Gallus gallus RAB2A, Ras-related protein Rab-2A

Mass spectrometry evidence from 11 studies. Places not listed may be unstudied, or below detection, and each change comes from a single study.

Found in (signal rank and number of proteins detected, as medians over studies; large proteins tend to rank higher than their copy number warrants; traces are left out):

brain: no. 280 of 6300 (1 study)
DF-1 cells (Gallus gallus with Infectious bursal disease virus): no. 280 of 2900 (1 study)
chondrogenic micromass culture: no. 430 of 5900 (1 study)
embryonic fibroblasts: no. 370 of 2300 (1 study)
DF-1 cells: no. 410 of 2800 (1 study)
midbrain: no. 700 of 5800 (1 study)
liver: no. 800 of 5300 (1 study)
bursa of Fabricius (Gallus gallus with Reticuloendotheliosis virus): no. 910 of 5600 (1 study)
DT40 cells: no. 1100 of 5100 (2 studies, 930 to 1300)
breast muscle: no. 650 of 1300 (1 study)

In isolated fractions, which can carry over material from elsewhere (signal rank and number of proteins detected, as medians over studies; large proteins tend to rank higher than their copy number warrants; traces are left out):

pectoralis major muscle, sarcoplasmic reticulum: no. 250 of 1700 (1 study)

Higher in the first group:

chondrogenic micromass cultures from chicken embryonic limb bud chondroprogenitor cells; day 15 vs day 1 of chondrogenic culture: 1.9-fold (n=3)